Polar metabolites and lipids in human HOG oligodendroglioma cells carrying an empty vector (HILIC positive mode)

HOG is a human oligodendroglioma cell line. These cells carry an empty expression vector and serve as the control for cells engineered to express mutant IDH1. They were treated with the DMSO vehicle for 24 hours, extracted in cold methanol, and analysed by HILIC mass spectrometry in positive ion mode.

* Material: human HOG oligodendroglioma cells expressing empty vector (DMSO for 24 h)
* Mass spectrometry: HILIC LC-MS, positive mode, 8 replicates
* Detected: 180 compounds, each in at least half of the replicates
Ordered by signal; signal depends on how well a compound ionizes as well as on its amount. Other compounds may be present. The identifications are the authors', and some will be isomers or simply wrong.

1. Creatine
2. Phosphorylcholine
3. Proline
4. PC 34:1
5. Arginine
6. Glutamic acid
7. Glutathione
8. Isoleucine
9. CAR 2:0
10. PC 36:2
11. Phenylalanine
12. PC 32:1
13. Leucine
14. Lysine
15. CAR 3:0
16. PC 34:2
17. Betaine
18. LPC 16:0
19. LPC 18:1
20. Carnitine
21. Glutathione disulfide
22. Threonine
23. Creatinine
24. Methionine
25. Taurine
26. GABA
27. Alanine
28. LPC 18:0
29. PC 36:1
30. Platelet-activating factor
31. PC 36:4
32. Histidine
33. PC 38:5
34. NAD+
35. Nicotinamide
36. N-Acetylglutamic acid
37. PE 36:1
38. PC 38:4
39. Pantothenic acid
40. Deoxycarnitine
41. Tyrosine
42. PC 32:0
43. SM 18:1;O2/16:0
44. Dimethylarginine
45. Pyridoxal
46. PC 32:2
47. CAR 5:0
48. Indole-3-acrylic acid
49. S-Adenosylmethionine
50. Tryptophan
51. Asparagine
52. Serine
53. 1-Methylhistidine
54. Val-Lys
55. 5'-Methylthioadenosine
56. PC 40:5
57. Glycine
58. PC 40:6
59. PE 38:1
60. N-Acetyl-2-aminoadipic acid
61. N6,N6,N6-Trimethyllysine
62. 1-Aminocyclopropanecarboxylic acid
63. Trigonelline
64. PE 36:2
65. PE 34:1
66. Sphingosine
67. Hypotaurine
68. Cysteinylglycine
69. SM 18:1;O2/14:0
70. Cystathionine
71. PC 36:5
72. Glycerophosphocholine
73. Histamine
74. Argininosuccinic acid
75. SM 18:1;O2/18:1
76. N,N-Dimethyllysine
77. PC 40:4
78. CAR 4:0;OH
79. LPE 18:0
80. LPC 17:0
81. Asp-Pro
82. Glu-Pro
83. LPC 18:2
84. Adenine
85. CAR 5:0;OH
86. LPE 18:1
87. PE 32:0
88. Aminoadipic acid
89. PE 38:4
90. trans-4-Hydroxyproline
91. S-Adenosylhomocysteine
92. Ornithine
93. Leu-Pro
94. CAR 6:0
95. SM 18:1;O2/18:0
96. Sphinganine
97. PE 38:3
98. PE 34:2
99. dGMP
100. Homoarginine
101. LPE 16:0
102. AMP
103. PE 40:5
104. 4-Guanidinobutanoic acid
105. LPC 22:4
106. Glu-Gln
107. LPE 20:4
108. Aminoisobutyric acid
109. PE 36:3
110. Citrulline
111. NADP+
112. Urocanic acid
113. Pipecolic acid
114. 4-Acetamidobutanoic acid
115. N-Methylglutamic acid
116. PC 40:8
117. PE 40:7
118. CAR 16:0
119. Imidazoleacetic acid
120. Glucose 1-phosphate
121. 5-Hydroxytryptophan
122. Deoxyguanosine
123. Adenosine
124. 6-Phosphogluconolactone
125. Carnosine
126. CAR 8:0
127. PE 38:6
128. N-Acetylneuraminic acid
129. O-Acetylserine
130. CAR 18:1
131. Hexosamine
132. Agmatine
133. Kynurenine
134. dIMP
135. CAR 6:0;OH
136. Pyridoxamine
137. Hypoxanthine
138. Aspartylglucosamine
139. Thiamine
140. Met-Leu
141. Glutarylcarnitine
142. Guanine
143. Deoxyadenosine
144. Ser-Arg
145. Pyridoxine
146. N-alpha-Acetyllysine
147. 5-Hydroxylysine
148. CAR 14:0
149. Leucyl-Leucine
150. Indole
151. 5-Methylcytosine
152. ADP-ribose
153. Phosphoserine
154. Kynurenic acid
155. Guanidoacetic acid
156. Arginyl-alanine
157. CAR 8:0;OH
158. O-Succinylhomoserine
159. N-Acetylhexosamine
160. 1-Methyladenosine
161. Tyr-Arg
162. Thr-Arg
163. Anserine
164. PC 44:8
165. S-Acetylthioethanolamine
166. CAR 12:0
167. 8-Aminocaprylic acid
168. CAR 16:1
169. Nicotinamide mononucleotide
170. 2-Aminoethylphosphonic acid
171. Alanyltyrosine
172. 2-(3-Carboxy-3-aminopropyl)-L-histidine
173. Phosphoethanolamine
174. TDP
175. 3-Methyladenine
176. Thymidine
177. dADP
178. Guanosine
179. 2-Quinolinecarboxylic acid
180. Diphthamide

Creatine, phosphorylcholine, proline, arginine, glutamate and glutathione lead the list, alongside abundant phosphatidylcholines and short-chain acylcarnitines. This is typical of a cultured-cell polar extract. Some low-ranked names, such as plant or microbial compounds, are annotations by mass and may be isomers of other metabolites.